# Plasmodium falciparum PF3D7_1020700 RNA cytidine acetyltransferase [Q8IJJ5]

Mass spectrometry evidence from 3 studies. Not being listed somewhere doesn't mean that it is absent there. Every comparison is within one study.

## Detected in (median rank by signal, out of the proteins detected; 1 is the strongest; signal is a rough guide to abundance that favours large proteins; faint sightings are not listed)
- asexual blood stage (Plasmodium falciparum with Homo sapiens) | no. 890 of 5900 (1 study)
- cultured cells | no. 1100 of 3800 (2 studies, 850 to 1400)
- gametocytes | no. 1600 of 4300 (1 study)